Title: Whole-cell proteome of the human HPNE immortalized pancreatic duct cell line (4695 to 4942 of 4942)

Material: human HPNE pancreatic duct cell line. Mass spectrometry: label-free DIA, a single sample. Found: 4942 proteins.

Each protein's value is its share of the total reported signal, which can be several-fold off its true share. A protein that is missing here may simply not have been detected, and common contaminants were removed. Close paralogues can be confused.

4695. MTX3 – Metaxin-3	1.4 ppm
4696. STEEP1 – STING ER exit protein	1.4 ppm
4697. OXLD1 – Oxidoreductase-like domain-containing protein 1	1.4 ppm
4698. RUFY2 – RUN and FYVE domain-containing protein 2	1.4 ppm
4699. RBM6 – RNA-binding protein 6	1.4 ppm
4700. MAP3K7 – Mitogen-activated protein kinase kinase kinase 7	1.4 ppm
4701. TMEM9 – Proton-transporting V-type ATPase complex assembly regulator TMEM9	1.4 ppm
4702. B3GALT6 – Beta-1,3-galactosyltransferase 6	1.4 ppm
4703. PHC3 – Polyhomeotic-like protein 3	1.4 ppm
4704. FNBP1 – Formin-binding protein 1	1.4 ppm
4705. CD9 – CD9 antigen	1.4 ppm
4706. ANK2 – Ankyrin-2	1.4 ppm
4707. ZNHIT2 – Zinc finger HIT domain-containing protein 2	1.4 ppm
4708. TOR3A – Torsin-3A	1.4 ppm
4709. PTER – N-acetyltaurine hydrolase	1.4 ppm
4710. TDP2 – Tyrosyl-DNA phosphodiesterase 2	1.4 ppm
4711. NSMCE2 – E3 SUMO-protein ligase NSE2	1.4 ppm
4712. ETFDH – Electron transfer flavoprotein-ubiquinone oxidoreductase, mitochondrial	1.4 ppm
4713. RUFY3 – Protein RUFY3	1.3 ppm
4714. AMY1B – Alpha-amylase 1B	1.3 ppm
4715. MAP7D3 – MAP7 domain-containing protein 3	1.3 ppm
4716. TLR3 – Toll-like receptor 3	1.3 ppm
4717. STX17 – Syntaxin-17	1.3 ppm
4718. AS3MT – Arsenite methyltransferase	1.3 ppm
4719. NPEPL1 – Probable aminopeptidase NPEPL1	1.3 ppm
4720. LZTFL1 – Leucine zipper transcription factor-like protein 1	1.3 ppm
4721. SH3BP4 – SH3 domain-binding protein 4	1.3 ppm
4722. BECN1 – Beclin-1	1.3 ppm
4723. CENPE – Centromere-associated protein E	1.3 ppm
4724. PANK2 – Pantothenate kinase 2, mitochondrial	1.3 ppm
4725. PMFBP1 – Polyamine-modulated factor 1-binding protein 1	1.3 ppm
4726. BAIAP2 – BAR/IMD domain-containing adapter protein 2	1.3 ppm
4727. POLA1 – DNA polymerase alpha catalytic subunit	1.3 ppm
4728. ZCCHC9 – Zinc finger CCHC domain-containing protein 9	1.3 ppm
4729. TOM1L2 – TOM1-like protein 2	1.3 ppm
4730. NEPRO – Nucleolus and neural progenitor protein	1.3 ppm
4731. RPS6KA5 – Ribosomal protein S6 kinase alpha-5	1.3 ppm
4732. MGLL – Monoglyceride lipase	1.3 ppm
4733. NFIX – Nuclear factor 1 X-type	1.3 ppm
4734. ITM2B – Integral membrane protein 2B	1.3 ppm
4735. IFT27 – Intraflagellar transport protein 27 homolog	1.3 ppm
4736. PFKFB4 – 6-phosphofructo-2-kinase/fructose-2,6-bisphosphatase 4	1.3 ppm
4737. MAT1A – S-adenosylmethionine synthase isoform type-1	1.2 ppm
4738. TSR2 – Pre-rRNA-processing protein TSR2 homolog	1.2 ppm
4739. SDSL – Serine dehydratase-like	1.2 ppm
4740. EEF2K – Eukaryotic elongation factor 2 kinase	1.2 ppm
4741. CDYL – Chromodomain Y-like protein	1.2 ppm
4742. RABGAP1L – Rab GTPase-activating protein 1-like, isoform 10	1.2 ppm
4743. LMBRD2 – G-protein coupled receptor-associated protein LMBRD2	1.2 ppm
4744. CPNE8 – Copine-8	1.2 ppm
4745. KCT2 – Keratinocyte-associated transmembrane protein 2	1.2 ppm
4746. PHF3 – PHD finger protein 3	1.2 ppm
4747. MAEA – E3 ubiquitin-protein transferase MAEA	1.2 ppm
4748. ME3 – NADP-dependent malic enzyme, mitochondrial	1.2 ppm
4749. TJAP1 – Tight junction-associated protein 1	1.2 ppm
4750. ALG10 – Dol-P-Glc:Glc(2)Man(9)GlcNAc(2)-PP-Dol alpha-1,2-glucosyltransferase	1.2 ppm
4751. HSP90AB3P – Putative heat shock protein HSP 90-beta-3	1.2 ppm
4752. IRAK1 – Interleukin-1 receptor-associated kinase 1	1.2 ppm
4753. BAD – Bcl2-associated agonist of cell death	1.2 ppm
4754. LRRC1 – Leucine-rich repeat-containing protein 1	1.2 ppm
4755. HCK – Tyrosine-protein kinase HCK	1.2 ppm
4756. NADSYN1 – Glutamine-dependent NAD(+) synthetase	1.2 ppm
4757. DERPC – Decreased expression in renal and prostate cancer protein	1.2 ppm
4758. TSPAN14 – Tetraspanin-14	1.2 ppm
4759. POLE – DNA polymerase epsilon catalytic subunit A	1.2 ppm
4760. PDK3 – [Pyruvate dehydrogenase (acetyl-transferring)] kinase isozyme 3, mitochondrial	1.2 ppm
4761. MYPN – Myopalladin	1.1 ppm
4762. PPOX – Protoporphyrinogen oxidase	1.1 ppm
4763. PYCR3 – Pyrroline-5-carboxylate reductase 3	1.1 ppm
4764. CYP2S1 – Cytochrome P450 2S1	1.1 ppm
4765. PAFAH2 – Platelet-activating factor acetylhydrolase 2, cytoplasmic	1.1 ppm
4766. DOK1 – Docking protein 1	1.1 ppm
4767. EPB41 – Protein 4.1	1.1 ppm
4768. TDRKH – Tudor and KH domain-containing protein	1.1 ppm
4769. PHLDB2 – Pleckstrin homology-like domain family B member 2	1.1 ppm
4770. NUBPL – Iron-sulfur cluster transfer protein NUBPL	1.1 ppm
4771. PRXL2B – Prostamide/prostaglandin F synthase	1.1 ppm
4772. INPP1 – Inositol polyphosphate 1-phosphatase	1.1 ppm
4773. GCC1 – GRIP and coiled-coil domain-containing protein 1	1.1 ppm
4774. ESRP1 – Epithelial splicing regulatory protein 1	1.1 ppm
4775. NXN – Nucleoredoxin	1.1 ppm
4776. CCN2 – CCN family member 2	1.1 ppm
4777. NKAP – NF-kappa-B-activating protein	1.1 ppm
4778. RAB4A – Ras-related protein Rab-4A	1 ppm
4779. SLC20A1 – Sodium-dependent phosphate transporter 1	1 ppm
4780. PSEN1 – Presenilin-1	1 ppm
4781. SAV1 – Protein salvador homolog 1	1 ppm
4782. PCCB – Propionyl-CoA carboxylase beta chain, mitochondrial	1 ppm
4783. C1GALT1 – Glycoprotein-N-acetylgalactosamine 3-beta-galactosyltransferase 1	1 ppm
4784. KIF22 – Kinesin-like protein KIF22	1 ppm
4785. ASAP2 – Arf-GAP with SH3 domain, ANK repeat and PH domain-containing protein 2	1 ppm
4786. BPHL – Serine hydrolase BPHL	1 ppm
4787. ARFRP1 – ADP-ribosylation factor-related protein 1	1 ppm
4788. MOSPD1 – Motile sperm domain-containing protein 1	0.99 ppm
4789. SRBD1 – S1 RNA-binding domain-containing protein 1	0.99 ppm
4790. GK – Glycerol kinase	0.99 ppm
4791. TXNIP – Thioredoxin-interacting protein	0.99 ppm
4792. HLA-DRA – HLA class II histocompatibility antigen, DR alpha chain	0.99 ppm
4793. APOBEC3B – DNA dC->dU-editing enzyme APOBEC-3B	0.98 ppm
4794. CYP4F12 – Cytochrome P450 4F12	0.98 ppm
4795. TDRD7 – Tudor domain-containing protein 7	0.97 ppm
4796. USP28 – Ubiquitin carboxyl-terminal hydrolase 28	0.97 ppm
4797. CANT1 – Soluble calcium-activated nucleotidase 1	0.97 ppm
4798. MAN2C1 – Alpha-mannosidase 2C1	0.96 ppm
4799. AP1M2 – AP-1 complex subunit mu-2	0.96 ppm
4800. MECP2 – Methyl-CpG-binding protein 2	0.95 ppm
4801. ORMDL3 – ORM1-like protein 3	0.95 ppm
4802. COMTD1 – Catechol O-methyltransferase domain-containing protein 1	0.95 ppm
4803. AURKA – Aurora kinase A	0.94 ppm
4804. CENPV – Centromere protein V	0.94 ppm
4805. MTMR14 – Phosphatidylinositol-3,5-bisphosphate 3-phosphatase MTMR14	0.94 ppm
4806. KIF5C – Kinesin heavy chain isoform 5C	0.94 ppm
4807. QTRT2 – Queuine tRNA-ribosyltransferase accessory subunit 2	0.93 ppm
4808. DNTTIP1 – Deoxynucleotidyltransferase terminal-interacting protein 1	0.93 ppm
4809. ARHGEF10L – Rho guanine nucleotide exchange factor 10-like protein	0.93 ppm
4810. SLC12A9 – Solute carrier family 12 member 9	0.93 ppm
4811. AFG2B – ATPase family gene 2 protein homolog B	0.91 ppm
4812. RAF1 – RAF proto-oncogene serine/threonine-protein kinase	0.91 ppm
4813. UHRF2 – E3 ubiquitin-protein ligase UHRF2	0.91 ppm
4814. FUCA1 – Tissue alpha-L-fucosidase	0.9 ppm
4815. ARL6IP4 – ADP-ribosylation factor-like protein 6-interacting protein 4	0.9 ppm
4816. LDLRAP1 – Low density lipoprotein receptor adapter protein 1	0.89 ppm
4817. SIL1 – Nucleotide exchange factor SIL1	0.89 ppm
4818. CGAS – Cyclic GMP-AMP synthase	0.89 ppm
4819. OSBPL2 – Oxysterol-binding protein-related protein 2	0.89 ppm
4820. DPYD – Dihydropyrimidine dehydrogenase [NADP(+)]	0.88 ppm
4821. RB1CC1 – RB1-inducible coiled-coil protein 1	0.88 ppm
4822. UNC13D – Protein unc-13 homolog D	0.88 ppm
4823. RSRC2 – Arginine/serine-rich coiled-coil protein 2	0.87 ppm
4824. SMAD9 – Mothers against decapentaplegic homolog 9	0.87 ppm
4825. HABP4 – Intracellular hyaluronan-binding protein 4	0.87 ppm
4826. SFXN4 – Sideroflexin-4	0.87 ppm
4827. ZBTB7A – Zinc finger and BTB domain-containing protein 7A	0.86 ppm
4828. IKBKB – Inhibitor of nuclear factor kappa-B kinase subunit beta	0.86 ppm
4829. PTPN2 – Tyrosine-protein phosphatase non-receptor type 2	0.86 ppm
4830. SMC5 – Structural maintenance of chromosomes protein 5	0.85 ppm
4831. PLIN2 – Perilipin-2	0.84 ppm
4832. CD40 – Tumor necrosis factor receptor superfamily member 5	0.84 ppm
4833. HMG20A – High mobility group protein 20A	0.84 ppm
4834. GSTZ1 – Maleylacetoacetate isomerase	0.84 ppm
4835. C2CD5 – C2 domain-containing protein 5	0.84 ppm
4836. RAB33B – Ras-related protein Rab-33B	0.84 ppm
4837. LRRC20 – Leucine-rich repeat-containing protein 20	0.84 ppm
4838. LPCAT4 – Lysophospholipid acyltransferase LPCAT4	0.83 ppm
4839. KLC4 – Kinesin light chain 4	0.82 ppm
4840. EML1 – Echinoderm microtubule-associated protein-like 1	0.82 ppm
4841. HSPG2 – Basement membrane-specific heparan sulfate proteoglycan core protein	0.81 ppm
4842. FMNL2 – Formin-like protein 2	0.81 ppm
4843. CNNM4 – Metal transporter CNNM4	0.81 ppm
4844. INTS2 – Integrator complex subunit 2	0.8 ppm
4845. L1RE1 – LINE-1 retrotransposable element ORF1 protein	0.8 ppm
4846. RNF141 – RING finger protein 141	0.8 ppm
4847. FBXL20 – F-box/LRR-repeat protein 20	0.8 ppm
4848. TFAP2A – Transcription factor AP-2-alpha	0.79 ppm
4849. PALS1 – Protein PALS1	0.78 ppm
4850. DOCK1 – Dedicator of cytokinesis protein 1	0.78 ppm
4851. EML6 – Echinoderm microtubule-associated protein-like 6	0.78 ppm
4852. IVL – Involucrin	0.78 ppm
4853. MYEF2 – Myelin expression factor 2	0.78 ppm
4854. RFX5 – DNA-binding protein RFX5	0.77 ppm
4855. SYNGR2 – Synaptogyrin-2	0.77 ppm
4856. ELF3 – ETS-related transcription factor Elf-3	0.76 ppm
4857. TAMM41 – Phosphatidate cytidylyltransferase, mitochondrial	0.75 ppm
4858. SP140L – Nuclear body protein SP140-like protein	0.75 ppm
4859. THNSL1 – Threonine synthase-like 1	0.75 ppm
4860. F11R – Junctional adhesion molecule A	0.75 ppm
4861. PHKA1 – Phosphorylase b kinase regulatory subunit alpha, skeletal muscle isoform	0.75 ppm
4862. CAPN5 – Calpain-5	0.74 ppm
4863. ARHGAP27 – Rho GTPase-activating protein 27	0.74 ppm
4864. PLXNA1 – Plexin-A1	0.74 ppm
4865. MIS12 – Protein MIS12 homolog	0.73 ppm
4866. BACH1 – Transcription regulator protein BACH1	0.73 ppm
4867. PPP1R13L – RelA-associated inhibitor	0.72 ppm
4868. CMIP – C-Maf-inducing protein	0.72 ppm
4869. CTNNBIP1 – Beta-catenin-interacting protein 1	0.71 ppm
4870. GALNT4 – Polypeptide N-acetylgalactosaminyltransferase 4	0.68 ppm
4871. ST14 – Suppressor of tumorigenicity 14 protein	0.68 ppm
4872. PHYKPL – 5-phosphohydroxy-L-lysine phospho-lyase	0.68 ppm
4873. WDR62 – WD repeat-containing protein 62	0.68 ppm
4874. ZMYM2 – Zinc finger MYM-type protein 2	0.67 ppm
4875. TRPM4 – Transient receptor potential cation channel subfamily M member 4	0.67 ppm
4876. SMG1 – Serine/threonine-protein kinase SMG1	0.67 ppm
4877. HLA-E – HLA class I histocompatibility antigen, alpha chain E	0.67 ppm
4878. NAGA – Alpha-N-acetylgalactosaminidase	0.67 ppm
4879. H1-2 – Histone H1.2	0.67 ppm
4880. VCAN – Versican core protein	0.67 ppm
4881. JUND – Transcription factor JunD	0.66 ppm
4882. TLK2 – Serine/threonine-protein kinase tousled-like 2	0.66 ppm
4883. TUT7 – Terminal uridylyltransferase 7	0.65 ppm
4884. NQO2 – Ribosyldihydronicotinamide dehydrogenase [quinone]	0.65 ppm
4885. NME6 – Nucleoside diphosphate kinase 6	0.64 ppm
4886. SETD1A – Histone-lysine N-methyltransferase SETD1A	0.64 ppm
4887. JAG1 – Protein jagged-1	0.64 ppm
4888. TJP3 – Tight junction protein ZO-3	0.63 ppm
4889. LCMT1 – Leucine carboxyl methyltransferase 1	0.62 ppm
4890. DGLUCY – D-glutamate cyclase, mitochondrial	0.62 ppm
4891. COQ8A – Atypical kinase COQ8A, mitochondrial	0.62 ppm
4892. NVL – Nuclear valosin-containing protein-like	0.61 ppm
4893. SERPINE2 – Glia-derived nexin	0.61 ppm
4894. BICC1 – Protein bicaudal C homolog 1	0.6 ppm
4895. RILPL1 – RILP-like protein 1	0.59 ppm
4896. MRGBP – MRG/MORF4L-binding protein	0.58 ppm
4897. POLR3E – DNA-directed RNA polymerase III subunit RPC5	0.57 ppm
4898. FN3K – Fructosamine-3-kinase	0.57 ppm
4899. PRKAR2B – cAMP-dependent protein kinase type II-beta regulatory subunit	0.57 ppm
4900. TMEM164 – Transmembrane protein 164	0.56 ppm
4901. S100A2 – Protein S100-A2	0.56 ppm
4902. PLCD3 – 1-phosphatidylinositol 4,5-bisphosphate phosphodiesterase delta-3	0.55 ppm
4903. DMAC2L – ATP synthase subunit s, mitochondrial	0.55 ppm
4904. HSF1 – Heat shock factor protein 1	0.55 ppm
4905. NCBP2AS2 – Protein NCBP2AS2	0.55 ppm
4906. RAB9B – Ras-related protein Rab-9B	0.54 ppm
4907. ABHD6 – Monoacylglycerol lipase ABHD6	0.54 ppm
4908. BTBD2 – BTB/POZ domain-containing protein 2	0.54 ppm
4909. CRELD1 – Protein disulfide isomerase CRELD1	0.53 ppm
4910. AGFG2 – Arf-GAP domain and FG repeat-containing protein 2	0.53 ppm
4911. C6orf132 – Uncharacterized protein C6orf132	0.53 ppm
4912. RHOF – Rho-related GTP-binding protein RhoF	0.53 ppm
4913. OXR1 – Oxidation resistance protein 1	0.53 ppm
4914. SLC67A1 – Solute carrier family 67 member A1	0.52 ppm
4915. LAMB3 – Laminin subunit beta-3	0.51 ppm
4916. APOBEC3F – DNA dC->dU-editing enzyme APOBEC-3F	0.51 ppm
4917. REPIN1 – DNA-binding protein REPIN1	0.51 ppm
4918. ITPR2 – Inositol 1,4,5-trisphosphate-gated calcium channel ITPR2	0.5 ppm
4919. FABP6 – Gastrotropin	0.5 ppm
4920. PNPLA2 – Patatin-like phospholipase domain-containing protein 2	0.5 ppm
4921. ATM – Serine-protein kinase ATM	0.5 ppm
4922. AUH – Methylglutaconyl-CoA hydratase, mitochondrial	0.49 ppm
4923. CYB561 – Transmembrane ascorbate-dependent reductase CYB561	0.46 ppm
4924. ACAD10 – Acyl-CoA dehydrogenase family member 10	0.46 ppm
4925. ERRFI1 – ERBB receptor feedback inhibitor 1	0.45 ppm
4926. DTX2 – Probable E3 ubiquitin-protein ligase DTX2	0.44 ppm
4927. TMEM231 – Transmembrane protein 231	0.43 ppm
4928. DGUOK – Deoxyguanosine kinase, mitochondrial	0.43 ppm
4929. OCC1 – Overexpressed in colon carcinoma 1 protein	0.42 ppm
4930. PRKAG2 – 5'-AMP-activated protein kinase subunit gamma-2	0.42 ppm
4931. BLTP3A – Bridge-like lipid transfer protein family member 3A	0.42 ppm
4932. ARSL – Arylsulfatase L	0.42 ppm
4933. RNASET2 – Ribonuclease T2	0.41 ppm
4934. COQ7 – NADPH-dependent 3-demethoxyubiquinone 3-hydroxylase, mitochondrial	0.41 ppm
4935. ATP11B – Phospholipid-transporting ATPase IF	0.41 ppm
4936. TM7SF2 – Delta(14)-sterol reductase TM7SF2	0.4 ppm
4937. PHYH – Phytanoyl-CoA dioxygenase, peroxisomal	0.4 ppm
4938. FBXO6 – F-box only protein 6	0.38 ppm
4939. EREG – Proepiregulin	0.36 ppm
4940. ERCC6 – DNA excision repair protein ERCC-6	0.33 ppm
4941. IDUA – Alpha-L-iduronidase	0.24 ppm
4942. OSBPL5 – Oxysterol-binding protein-related protein 5	0.23 ppm